# PLXDC2 (Plexin domain-containing protein 2), Homo sapiens [Q6UX71]

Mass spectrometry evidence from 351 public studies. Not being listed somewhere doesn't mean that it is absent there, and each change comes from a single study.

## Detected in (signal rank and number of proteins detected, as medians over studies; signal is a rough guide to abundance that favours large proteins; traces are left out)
IVF culture medium	no. 55 of 88 (1 study)
cerebrospinal fluid	no. 210 of 740 (30 studies, middle half 170 to 220)
aortic valve	no. 480 of 3800 (1 study)
aqueous humor	no. 250 of 780 (5 studies, 240 to 260)
carotid artery	no. 450 of 2200 (1 study)
nucleus pulposus	no. 300 of 830 (1 study)
inner annulus fibrosus	no. 320 of 970 (1 study)
NP/inner annulus fibrosus	no. 360 of 990 (1 study)
carotid atherosclerotic plaque	no. 640 of 3000 (2 studies, 620 to 660)
vitreous humor	no. 300 of 650 (2 studies, 260 to 340)
bronchoalveolar lavage fluid	no. 520 of 1900 (4 studies, 310 to 1700)
thoracic aorta	no. 1000 of 6800 (1 study)
blood plasma	no. 290 of 530 (15 studies, middle half 280 to 360)
follicular fluid	no. 400 of 980 (1 study)
mitral valve	no. 560 of 1900 (2 studies, 380 to 730)
urine	no. 550 of 1700 (8 studies, middle half 430 to 670)
amniotic fluid	no. 570 of 1700 (2 studies, 500 to 640)
surgical drain fluid	no. 570 of 1700 (1 study)
blood serum	no. 320 of 510 (2 studies, 290 to 350)
drain fluid	no. 550 of 1500 (1 study)
outer annulus fibrosus	no. 570 of 1500 (1 study)
synovial fluid	no. 340 of 490 (1 study)
bronchoalveolar lavage fluid (Homo sapiens with Severe acute respiratory syndrome coronavirus 2)	no. 420 of 720 (1 study)
platelets	no. 960 of 3500 (5 studies, 900 to 1400)
femoral artery	no. 1000 of 3600 (1 study)
lymph node perfusate	no. 720 of 1500 (1 study)
blastocyst	no. 1400 of 5800 (1 study)
dermal interstitial fluid	no. 580 of 900 (1 study)
blood	no. 590 of 950 (1 study)
breast	no. 1600 of 5900 (3 studies, 1400 to 3300)
blood platelets	no. 1100 of 2600 (4 studies, 570 to 1500)
muscle-tendon tissue	no. 1200 of 3000 (1 study)
pancreatic β-like cell spheroids	no. 1000 of 2400 (1 study)
ARPE-19 cells	no. 1800 of 6600 (2 studies, 1300 to 2200)
pancreatic stroma	no. 1600 of 5300 (1 study)
microglia	no. 1900 of 7200 (1 study)
iPSC-derived microglia	no. 1900 of 6700 (2 studies, 890 to 2900)
iPSC-derived skeletal muscle cells	no. 820 of 1200 (1 study)
infrarenal aorta	no. 1200 of 2300 (1 study)
sonicate fluid	no. 1300 of 2700 (1 study)
articular chondrocytes	no. 2100 of 7200 (1 study)
granulosa cells	no. 1700 of 4600 (3 studies, 1700 to 2800)
germinal vesicle oocytes	no. 2000 of 6000 (1 study)
craniopharyngioma	no. 1600 of 3600 (1 study)
visceral adipose tissue	no. 1300 of 2500 (1 study)
synovial membrane	no. 2200 of 7000 (1 study)
hepatic stellate cells	no. 2300 of 6400 (1 study)
adrenal gland	no. 2400 of 6900 (2 studies, 1700 to 3000)
temporal artery	no. 1900 of 4200 (1 study)
pancreatic tumor	no. 2600 of 7600 (3 studies, 1200 to 3100)
lung	no. 1700 of 3200 (8 studies, middle half 1500 to 1800)
left ventricle myocardium	no. 1600 of 2800 (1 study)
kidney organoids	no. 2000 of 4200 (1 study)
Ishikawa cells	no. 2500 of 6800 (1 study)
H226 cells	no. 1800 of 3100 (1 study)
olfactory mucosa	no. 1800 of 3300 (1 study)
bile duct	no. 2200 of 4600 (1 study)
SW1710 cells	no. 1600 of 2500 (1 study)
organotypic epidermis	no. 2700 of 6700 (1 study)
thyroid gland	no. 2100 of 4100 (2 studies, 2000 to 2200)
exocrine pancreas parenchyma	no. 2600 of 5900 (1 study)
heart left ventricle	no. 2500 of 5600 (2 studies, 1700 to 3400)
skin	no. 2200 of 4200 (6 studies, 1400 to 2900)
breast tumor	no. 2300 of 4500 (4 studies, 1700 to 3000)
meninges	no. 1900 of 3100 (1 study)
occipital artery	no. 2300 of 4200 (1 study)
stratum corneum	no. 2100 of 3500 (1 study)
peripheral blood mononuclear cells	no. 2800 of 6300 (3 studies, 2300 to 3500)
monocyte-derived macrophages	no. 2700 of 5700 (5 studies, 960 to 3900)
colorectal tumor	no. 3200 of 8000 (2 studies, 1700 to 4700)
colon	no. 2500 of 4800 (3 studies, 2200 to 3700)
A673 cells	no. 2800 of 5900 (2 studies, 2000 to 3700)
left ventricle	no. 2900 of 6200 (3 studies, 1700 to 3800)
nasal mucosa	no. 2400 of 4000 (1 study)
right atrial appendage	no. 2400 of 3900 (1 study)
iPSC-derived astrocytes (Homo sapiens with JC polyomavirus)	no. 3300 of 7600 (1 study)
white matter	no. 3200 of 6900 (1 study)
brain organoids (Homo sapiens with Oropouche virus)	no. 2800 of 5200 (1 study)
Ewing sarcoma cells	no. 3300 of 7300 (1 study)
kidney	no. 2600 of 4500 (1 study)
midbrain organoids	no. 3100 of 6300 (1 study)
kidney cortex	no. 3100 of 6200 (1 study)
iPSC-derived macrophages	no. 2700 of 4500 (4 studies, 760 to 4200)
heart	no. 2700 of 4300 (2 studies, 2500 to 2800)
ovarian tumor	no. 3500 of 7300 (3 studies, 2300 to 3600)
skeletal muscle	no. 2700 of 4400 (2 studies, 2600 to 2900)
skull	no. 2700 of 4200 (2 studies, 2100 to 3200)
THP-1 macrophages	no. 3100 of 5600 (2 studies, 2600 to 3500)
brainstem	no. 2600 of 4000 (1 study)
kidney tubules	no. 2900 of 5000 (1 study)
medulloblastoma	no. 3700 of 7700 (2 studies, 3600 to 3800)
cerebral cortex	no. 3300 of 6100 (2 studies, 2800 to 3800)
cerebral organoids	no. 3500 of 6800 (3 studies, 3100 to 4500)
skin organoid epidermis	no. 3600 of 7100 (1 study)
medulloblastoma tumor	no. 3900 of 8300 (1 study)
metastatic pancreatic ductal adenocarcinoma tumor	no. 3600 of 7000 (1 study)
liver metastasis	no. 3700 of 7000 (1 study)
frontal cortex	no. 3300 of 5500 (2 studies, 2200 to 4300)
interventricular septum	no. 3300 of 5400 (1 study)
pleura	no. 3300 of 5500 (1 study)
myocardium	no. 3500 of 6000 (1 study)
iPSC-derived midbrain dopaminergic neurons	no. 3800 of 6800 (2 studies, 3100 to 4400)
giant cell tumor of bone cells	no. 3800 of 7000 (1 study)
anterior lens capsule	no. 3400 of 5500 (1 study)
TEX cells	no. 3800 of 6800 (1 study)
choroid plexus organoids	no. 3700 of 6300 (1 study)
iPSC-derived cardioids	no. 3200 of 4600 (1 study)
CD4+CCR6+ T cells	no. 3300 of 5000 (1 study)
brain	no. 3700 of 6300 (1 study)
cortical organoids	no. 3300 of 4800 (1 study)
astrocytes (Homo sapiens with Human immunodeficiency virus 1 with Severe acute respiratory syndrome coronavirus 2)	no. 3600 of 5600 (1 study)
peripheral blood leukemia cells	no. 3700 of 5800 (1 study)
melanoma	no. 3800 of 6100 (2 studies, 2700 to 4900)
kidney tubulointerstitium	no. 4000 of 6800 (1 study)
glioblastoma	no. 4500 of 8300 (2 studies, 4300 to 4600)
pelvis	no. 3600 of 5400 (1 study)
substantia nigra	no. 3600 of 5200 (1 study)
left atrium	no. 3600 of 5300 (1 study)
AML blasts	no. 3500 of 5000 (1 study)
prefrontal cortex	no. 4600 of 8500 (1 study)
IMR-90 cells	no. 4300 of 7500 (1 study)
iPSC-derived astrocytes	no. 4000 of 6100 (2 studies, 3000 to 4900)
astrocytes	no. 3800 of 5600 (1 study)
head and neck squamous cell carcinoma tumor	no. 4900 of 9200 (1 study)
astrocytes (Homo sapiens with Severe acute respiratory syndrome coronavirus 2)	no. 3800 of 5600 (1 study)
induced pluripotent stem cells	no. 4500 of 7900 (4 studies, 3800 to 5400)
jejunal mucosa	no. 4100 of 6400 (1 study)
SEM cells	no. 4600 of 8100 (1 study)
bone marrow mesenchymal stromal cells	no. 4000 of 5800 (1 study)
MCF-7 cells	no. 4600 of 8000 (2 studies, 4300 to 5000)
AML cells	no. 4000 of 6000 (1 study)
MDA-MB-468 cells	no. 5500 of 11000 (1 study)
iPSC-derived retinal pigment epithelium	no. 4600 of 7600 (1 study)
synovial fibroblasts	no. 4100 of 6000 (1 study)
osteoblasts	no. 4500 of 7100 (1 study)
pancreatic neuroendocrine neoplasm	no. 4500 of 7000 (1 study)
bone marrow mesenchymal stem cells	no. 4500 of 7100 (1 study)
liver spheroids	no. 4100 of 5900 (1 study)
prostate cancer cells	no. 5300 of 9600 (1 study)
MCF10A cells	no. 4600 of 6800 (2 studies, 4000 to 5100)
valve interstitial cells	no. 4800 of 7600 (1 study)
A-498 cells	no. 4800 of 7400 (1 study)
mesenchymal stem cells	no. 4800 of 7500 (1 study)
embryoid bodies	no. 4800 of 7200 (1 study)
embryonic stem cells	no. 5400 of 9000 (3 studies, 4300 to 5600)
lentoid bodies	no. 5300 of 8700 (1 study)
Merkel cell carcinoma xenograft tumor (Homo sapiens with Mus musculus)	no. 6800 of 11000 (1 study)
SK-MEL-28 cells	no. 7400 of 11000 (1 study)
iPSC-derived cardiomyocytes	no. 7600 of 11000 (1 study)

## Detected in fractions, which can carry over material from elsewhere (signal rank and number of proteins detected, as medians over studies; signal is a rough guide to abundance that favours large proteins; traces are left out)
ARPE-19 cells, early endosomes	no. 130 of 2600 (1 study)
pancreatic stellate cells, cell surface	no. 130 of 1800 (1 study)
ARPE-19 cells, late endosomes	no. 160 of 2400 (1 study)
HaCaT cells, cell surface	no. 150 of 1100 (1 study)
mesenchymal stromal cells, extracellular vesicles	no. 220 of 2200 (1 study)
blood plasma, perchloric acid-soluble fraction	no. 120 of 660 (1 study)
keratinocytes, culture medium	no. 160 of 1200 (1 study)
cerebrospinal fluid, extracellular vesicles	no. 180 of 1300 (1 study)
cerebrospinal fluid, depleted of abundant proteins	no. 210 of 1400 (2 studies, 200 to 220)
blood plasma, depleted of abundant proteins	no. 230 of 1300 (10 studies, middle half 200 to 500)
blood serum, depleted of abundant proteins	no. 200 of 740 (3 studies, 67 to 300)
cerebrospinal fluid, bead-enriched fraction	no. 230 of 880 (1 study)
THP-1 macrophages, culture medium	no. 290 of 1200 (1 study)
platelets, secretome	no. 390 of 1900 (1 study)
RL95-2 cells, extracellular vesicles	no. 370 of 1400 (1 study)
bronchoalveolar lavage fluid, depleted of abundant proteins	no. 420 of 1700 (1 study)
primary NK cells, extracellular vesicles	no. 450 of 1700 (1 study)
bone marrow mesenchymal stromal cells, culture medium	no. 480 of 1900 (1 study)
blood plasma, extracellular vesicles	no. 490 of 1900 (2 studies, 250 to 730)
aorta, whole extract	no. 560 of 2000 (1 study)
SEM cells, cell surface	no. 630 of 2400 (1 study)
stem cells from human exfoliated deciduous teeth, culture medium	no. 620 of 2100 (1 study)
LNCaP cells, extracellular vesicles	no. 1000 of 3800 (1 study)
LS1034 cells, culture medium	no. 1300 of 5700 (1 study)

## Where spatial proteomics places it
plasma membrane	U2OS cells, iNeurons

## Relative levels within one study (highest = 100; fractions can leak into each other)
HCC1187 cells 100, MCF7 cells 35, HCC70 cells 23, BT-549 cells 20, down to HCC1569 cells 13
HCC38 cells 100, HCC1419 cells 65, HCC1143 cells 59, MCF7 cells 47, down to CAL-51 cells 17
HCC1599 cells 100, SUM185PE cells 68, HCC2157 cells 68, BT-549 cells 59, down to MDA-MB-231 cells 39
hepatic stellate cells 100, Kupffer cells 21, liver sinusoidal endothelial cells 10
SEM cells cell surface 100, SUP-B15 cells cell surface 26, RS4;11 cells cell surface 10
SEM cells 100, TALL-104 cells 86, CCRF-HSB-2 cells 79, TMD5 cells 71, down to 697 cells 16

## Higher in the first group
myelomeningocele vs healthy fetuses [amniotic fluid supernatant from human fetal pregnancies]: 1.7x (n=18)
preterm vs term birth, on day 1 of life [circulating extracellular vesicles from blood plasma of preterm neonates vs circulating extracellular vesicles from blood plasma of term neonates]: 2.4x (n=5)
c9+FTLD-TDP vs healthy control [brain tissue from human donors]: 1.8x (n=10)
colorectal cancer vs adenoma [colorectal carcinoma tissue vs colorectal adenoma tissue]: 1.5x (n=30)
FBL knockdown vs scrambled control, 48 h [cultured human cells]: 1.4x (n=3)
STM METTL3 inhibitor vs DMSO [cultured human cells]: 1.5x (n=4)
conversion into adipocyte-like cells vs non-converted fibroblasts [normal human dermal fibroblasts cultured in vitro]: 10x (n=6)
embryoid body differentiation vs undifferentiated stem cells [embryoid bodies differentiated from human HS980 embryonic stem cells vs human HS980 embryonic stem cells]: 1.4x (n=3)
doxycycline-induced EWSR1-FLI1 knockdown vs untreated [human EW-1 Ewing sarcoma cells with doxycycline-inducible EWSR1-FLI1 shRNA]: 1.5x (n=3)
cerebral amyloid angiopathy vs non-demented controls (Braak 0-3) [frontal cortex tissue homogenates from human donors]: 1.6x (n=5)
10 mM FAC vs untreated [human Huh7 hepatoma cells]: 1.7x (n=4)
serum starvation (0.01% FBS, 1 day) vs complete medium [proliferative early-passage human IMR90 lung fibroblasts]: 2.9x (n=3)
iPSC 201B7 vs parental dermal fibroblasts [human induced pluripotent stem cells 201B7 vs human dermal fibroblasts HDF1388 in culture]: 13x (n=3)
day 17 of differentiation vs day 0 [human induced pluripotent stem cells differentiated into keratinocytes in culture]: 5x (n=5)
day 21 of neuronal differentiation vs undifferentiated iPSCs [human KOLF2.1J iPSCs differentiated into neurons in culture]: 2.3x (n=5)
50 µM forskolin (24 h) vs ethanol solvent control [human KGN granulosa tumor cells]: 2x (n=3)
TGF-β1 (48 h) vs untreated [culture medium of human kidney PDGFRβ+ mesenchymal cells]: 1.9x (n=3)
TGF-β1 (72 h) vs untreated [culture medium of human kidney PDGFRβ+ mesenchymal cells]: 2.3x (n=3)
TGF-β1 (96 h) vs untreated [culture medium of human kidney PDGFRβ+ mesenchymal cells]: 1.8x (n=3)
hepatocellular carcinoma tumor vs adjacent non-tumor tissue [liver tissue from patients with hepatocellular carcinoma]: 1.8x (n=124)
LNCaP prostate cancer cells vs benign RWPE-1 cells, both in MEM [human LNCaP prostate cancer cells vs human RWPE-1 benign prostate epithelial cells]: 1.7x (n=3)
palbociclib (7 days) vs DMSO [serum-free culture medium of human MDA-MB-231 breast cancer cells]: 1.5x (n=3)
formalin-fixed paraffin-embedded vs fresh frozen preservation [WHO grade I meningioma tumour tissue from patients]: 1.7x (n=8)
wild-type COX4I1 cDNA vs empty vector [mitochondria isolated from COX4I1-knockout human MOLM-13 leukemia cells]: 1.7x (n=3)
M2a (M-CSF, then IL-4 and IL-13) vs M1 (GM-CSF, then LPS and IFN-γ) [primary human monocyte-derived macrophages differentiated in vitro from blood CD14+ monocytes]: quantified only in M2a (n=4)
M2c (M-CSF, then IL-10) vs M1 (GM-CSF, then LPS and IFN-γ) [primary human monocyte-derived macrophages differentiated in vitro from blood CD14+ monocytes]: quantified only in M2c (n=4)
extracellular ORF8 (48 h) vs mock [human monocyte-derived M1 macrophages (M-CSF differentiated, then LPS and IFN-γ for 2 days)]: 1.6x (n=3)
CAF-induced MDSC vs immature dendritic cells [monocyte-derived myeloid cells from healthy human blood donors]: 2.4x (n=3)
IGF1 supplementation vs none, day 9 of differentiation [primary human myotubes differentiated in culture from skeletal muscle myoblasts in serum-free medium]: 3.5x (n=4)
IGF1 supplementation vs none, day 10 of differentiation [primary human myotubes differentiated in culture from skeletal muscle myoblasts in serum-free medium]: 3.2x (n=4)
TGFb1 (20 ng/ml, 5 h) vs untreated, both with control siRNA [conditioned medium of immortalized Duchenne muscular dystrophy human myotubes]: 14x (n=3)
TGFb1 (20 ng/ml, 5 h) vs untreated, both with SETDB1 knockdown [conditioned medium of immortalized Duchenne muscular dystrophy human myotubes]: 7.4x (n=3)
IL-1β priming vs unprimed [conditioned medium of placenta-derived mesenchymal stromal cells from human donors]: 1.8x (n=3)
day 3 vs day 0 of neuronal induction, 2D culture [human ReNcell neural stem cells differentiated into neurons]: 1.9x (n=2)
day 8 vs day 0 of neuronal induction, 2D culture [human ReNcell neural stem cells differentiated into neurons]: 2x (n=2)
day 18 vs day 0 of neuronal induction, 2D culture [human ReNcell neural stem cells differentiated into neurons]: 2.2x (n=2)
day 3 vs day 0 of neuronal induction, 3D culture [human ReNcell neural stem cells differentiated into neurons]: 2.3x (n=2); this study has 2 more such comparisons
differentiation for 10 days vs undifferentiated, wild type [human SH-SY5Y neuroblastoma cells]: 2.6x (n=3)
MZ1-resistant vs parental [human SUM159 breast cancer cells]: quantified only in MZ1-resistant (n=4)
early-onset Alzheimer's disease vs age-matched cognitively unimpaired younger controls [post-mortem middle temporal lobe grey matter from human donors]: 1.9x (n=11)
PMA-differentiated M0 macrophages vs undifferentiated THP-1 monocytes [PMA-differentiated human THP-1 macrophages vs human THP-1 cells]: quantified only in M0 (n=3)

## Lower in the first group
2-cell embryo vs germinal vesicle oocyte [human oocytes and preimplantation embryos from clinically discarded material]: 27x (n=2)
dexamethasone (1 µM, 48 h) vs untreated [human A549 lung adenocarcinoma cells]: 1.5x (n=4)
adrenocortical tumour vs normal adrenal tissue [adrenal gland tissue from children]: 1.9x (n=32)
about 31-33 weeks vs about 20 weeks of gestation [albumin-depleted amniotic fluid from pregnant women]: 1.6x (n=7)
term vs second trimester gestation [extracellular vesicles isolated from human amniotic fluid]: 2.1x (n=6)
novel reassortant OROV infection vs mock [brain organoids derived from human induced pluripotent stem cells]: quantified only in Mock (n=3)
SARS-CoV-2 infection (24 h) vs mock [human Caco-2 cells]: 1.9x (n=3)
subarachnoid hemorrhage vs control [cerebrospinal fluid from human patients]: 1.5x (n=4)
doxycycline-induced EWSR1-FLI1 knockdown vs untreated [human CHLA-10 Ewing sarcoma cells with doxycycline-inducible EWSR1-FLI1 shRNA]: 1.7x (n=3)
colon tumour vs non-tumour mucosa [extracellular vesicles isolated from the interstitium of human colon tissue]: 3x (n=10)
rosiglitazone vs solvent control [adipocytes differentiated in culture from stromal vascular fraction cells of human subcutaneous adipose tissue]: 2.2x (n=7)
doxycycline-induced EWSR1-ERG knockdown vs untreated [human EW-3 Ewing sarcoma cells with doxycycline-inducible EWSR1-ERG shRNA]: 1.7x (n=3)
AAV5 triple transfection (72 h) vs mock transfection [human FreeStyle 293-F (HEK293) suspension cells]: 1.9x (n=3)
hypoxia (1% O2, 1 week) vs normoxia (21% O2) [human HEK293 wild-type cells]: 4.7x (n=3)
MARCHF6 knockout vs non-targeting control [human HEK293T cells]: 1.6x (n=3)
Inflachromene (5 days) vs untreated [proliferative early-passage human IMR90 lung fibroblasts]: 2.8x (n=3)
Ngn2-induced neurons (18 days) vs hiPSCs [human hiPSC-derived Ngn2-induced neurons vs human hiPSCs]: quantified only in hiPSC (n=2)
day 1 vs day 0 of neuronal differentiation [H9 human embryonic stem cells differentiating into induced neurons by NGN2 induction]: 3.7x (n=2)
day 2 vs day 0 of neuronal differentiation [H9 human embryonic stem cells differentiating into induced neurons by NGN2 induction]: 6.5x (n=2)
day 4 vs day 0 of neuronal differentiation [H9 human embryonic stem cells differentiating into induced neurons by NGN2 induction]: 5.9x (n=2)
day 6 vs day 0 of neuronal differentiation [H9 human embryonic stem cells differentiating into induced neurons by NGN2 induction]: 10x (n=2); this study has 3 more such comparisons
day 7 of neuronal induction vs undifferentiated iPSCs [human iPSC-derived cells carrying doxycycline-inducible NGN2, cultured feeder-free]: 1.6x (n=3)
passage 0 vs day 17 of differentiation [human induced pluripotent stem cells differentiated into keratinocytes in culture]: 4.2x (n=5)
IFNγ plus LPS (48 h) vs untreated [macrophages differentiated from human induced pluripotent stem cells]: quantified only in M0 untreated (n=3)
IFNγ plus LPS vs IL-4 (48 h) [macrophages differentiated from human induced pluripotent stem cells]: quantified only in M2 IL-4 (n=3)
LPS (6 h) vs unstimulated [human iPSC-derived macrophages (KOLF2 line) differentiated in culture]: 1.7x (n=3)
LPS (24 h) vs unstimulated [human iPSC-derived macrophages (KOLF2 line) differentiated in culture]: 2.8x (n=3)
day 7 of differentiation vs day 0 iPSCs [human Ff-I01 iPSCs differentiated into hepatocyte-like cells in 2D culture]: 5.7x (n=3)
day 9 of differentiation vs day 0 iPSCs [human Ff-I01 iPSCs differentiated into hepatocyte-like cells in 2D culture]: 7.6x (n=3)
day 11 of differentiation vs day 0 iPSCs [human Ff-I01 iPSCs differentiated into hepatocyte-like cells in 2D culture]: 6.7x (n=3)
day 13 of differentiation vs day 0 iPSCs [human Ff-I01 iPSCs differentiated into hepatocyte-like cells in 2D culture]: 2.7x (n=3); this study has 2 more such comparisons
basal-out suspension culture vs Matrigel culture, both in differentiation medium for 6 days [human jejunal enteroids derived from adult stem cells]: 9.3x (n=4)
hepatocellular carcinoma vs intrahepatic cholangiocarcinoma on normal liver [fresh-frozen tumour tissue from patients with liver or bile duct cancers]: 7.4x (n=6)
large cell neuroendocrine carcinoma vs adenocarcinoma [early-stage non-small cell lung cancer tumours]: 1.4x (n=10)
STARD7 shRNA knockdown vs control shRNA [human MCF7 breast cancer cells]: 3.7x (n=3)
tamoxifen-resistant (TAMR) vs parental, both serum-starved and unstimulated [human MCF7 breast cancer cells]: quantified only in parental 0 min (n=3)
tamoxifen-resistant (TAMR) cells with 4-hydroxytamoxifen vs parental cells in normal medium [human MCF7 breast cancer cells]: 3.3x (n=3)
LPS (4 h) vs untreated [human monocyte-derived dendritic cells differentiated in culture from blood monocytes]: 1.8x (n=5)
M1 polarization (LPS + IFN-gamma) vs M2 polarization (IL-4 + IL-13) [in vitro polarized macrophages derived from blood monocytes of healthy donors]: 3.3x (n=3)
doxycycline-induced EWSR1-FLI1 knockdown vs untreated [human POE Ewing sarcoma cells with doxycycline-inducible EWSR1-FLI1 shRNA]: 1.8x (n=3)
12 h after enzymatic dissociation vs undissociated monolayer [human induced pluripotent stem cell-derived retinal pigment epithelium monolayers]: 1.5x (n=3)
synovial sarcoma vs undifferentiated pleomorphic sarcoma [formalin-fixed paraffin-embedded soft tissue sarcoma tumours from patients]: 1.5x (n=8)
periprosthetic joint infection vs non-infectious arthroplasty failure [sonicate fluid from arthroplasty components removed at revision surgery from people]: 3.7x (n=24)
postoperative leakage vs no leakage, day 1 after surgery [postoperative abdominal drain fluid from patients after pancreatic surgery]: 1.5x (n=14)
postoperative leakage vs no leakage, day 3 after surgery [postoperative abdominal drain fluid from patients after pancreatic surgery]: 2.1x (n=14)
doxycycline-induced EWSR1-FLI1 knockdown vs untreated [human TC-32 Ewing sarcoma cells with doxycycline-inducible EWSR1-FLI1 shRNA]: 1.7x (n=3)
CPSF6 knockdown vs non-silencing control, both at 37 °C [human U-2 OS osteosarcoma cells]: 1.7x (n=4)
32 °C vs 37 °C in non-silencing control cells [human U-2 OS osteosarcoma cells]: quantified only in control 37 °C (n=4)
CKD stage 5 vs CKD stage 1 [urine of adult people]: 2.6x (n=9)
recipients 4 weeks after transplantation vs donors before transplantation [urine of people in living kidney transplantation]: 2x (n=23)
recipients 1 year after transplantation vs donors before transplantation [urine of people in living kidney transplantation]: 2x (n=4)

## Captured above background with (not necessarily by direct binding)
StcE E447D pull-down vs unenriched lysate [StcE E447D mucin pull-downs from human Capan-2 pancreatic cancer cell lysate vs human Capan-2 pancreatic cancer cell lysate]: 730x (n=3)
biotinylated glycoproteins vs non-biotinylated background, parental cells [cell surface of human 293T cells]: 46x (n=4)
Ac4GalNAz-labelled pull-down vs vehicle (DMSO) pull-down [streptavidin pull-downs of newly synthesized extracellular matrix proteins from human NCI-H358 lung carcinoma cell tumoroids]: quantified only in tumoroid Ac4GalNAz (n=4)
StcE E447D pull-down vs unenriched lysate [StcE E447D mucin pull-downs from human OVCAR-3 ovarian cancer cell lysate vs human OVCAR-3 ovarian cancer cell lysate]: 4600x (n=3)
StcE E447D pull-down vs unenriched lysate [StcE E447D mucin pull-downs from human SK-BR-3 breast cancer cell lysate vs human SK-BR-3 breast cancer cell lysate]: 3800x (n=3)

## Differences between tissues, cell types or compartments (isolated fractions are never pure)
late vs early endosomes, infected without amphotericin B [Homo sapiens A549 cells]: 1.6x lower (n=3)
density fraction 4 (endo-lysosomal-enriched EVs) vs fraction 1 (plasma membrane-enriched EVs) [extracellular vesicles isolated by density gradient from postmortem brain tissue of individuals with Alzheimer's disease]: 1.6x higher (n=8)
density fraction 7 (mitochondria-enriched EVs) vs fraction 4 (endo-lysosomal-enriched EVs) [extracellular vesicles isolated by density gradient from postmortem brain tissue of individuals with Alzheimer's disease]: 1.9x lower (n=8)
fibroblastic focus vs adjacent alveoli [Homo sapiens]: 2.7x higher (n=6)
hepatic stellate cells vs hepatocytes [Homo sapiens]: quantified only in Stellate cells (n=3)
nucleus vs whole cell input [human neural stem cells]: 1.9x higher (n=4)
nucleus vs cytosol [human neural stem cells]: 2x higher (n=4)
stroma vs tumor epithelium [Homo sapiens]: 6x higher (n=15)
skull vs vertebra [Homo sapiens]: 1.7x higher (n=15)
subacromial bursa vs supraspinatus tendon [Homo sapiens]: 1.8x lower (n=7)
whole adipose tissue vs stromal vascular fraction [Homo sapiens]: 1.9x higher (n=7)

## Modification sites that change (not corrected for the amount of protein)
S506 phosphorylation (Q6UX71): hypoxia and glucose deprivation vs normoxia and glucose-replete [human 5637 bladder cancer cells]: 5.9x lower (n=3)
S506 phosphorylation (Q6UX71): 10% serum (10 min) vs untreated [human HaCaT cells]: 2x higher (n=4)
S506 phosphorylation (Q6UX71): advanced heart failure vs non-failing control [left ventricle myocardium of adult humans]: 1.7x higher (n=8)
S506 phosphorylation (Q6UX71): tamoxifen-resistant (TAMR) vs parental, both serum-starved and unstimulated [human MCF7 breast cancer cells]: 12x lower (n=3)
S506 phosphorylation (Q6UX71): M2a (M-CSF, then IL-4 and IL-13) vs M1 (GM-CSF, then LPS and IFN-γ) [primary human monocyte-derived macrophages differentiated in vitro from blood CD14+ monocytes]: 14x higher (n=4)
S506 phosphorylation (Q6UX71): pancreatic tumor vs non-tumor tissue [human pancreatic tissue]: 4.9x higher (n=15)
S506 phosphorylation (Q6UX71): DYRK1B-SFB overexpression (doxycycline, 36 h) vs DYRK1B control line [human RPE1 epithelial cells]: 2.3x higher (n=2)
S506 phosphorylation (Q6UX71): DYRK1A(WT)-SFB overexpression vs parental [human RPE-1 retinal pigment epithelial cells]: 2.7x higher (n=4)
S506 phosphorylation (Q6UX71): kinase-dead DYRK1A(K188R)-SFB vs wild-type DYRK1A-SFB overexpression [human RPE-1 retinal pigment epithelial cells]: 3.1x lower (n=4)
S506 phosphorylation (Q6UX71): 4 days vs 0 min of differentiation [human pluripotent stem cells differentiating into cerebral organoids]: 2.2x higher (n=4)
S506 phosphorylation (Q6UX71): 8 days vs 0 min of differentiation [human pluripotent stem cells differentiating into cerebral organoids]: 3x higher (n=4)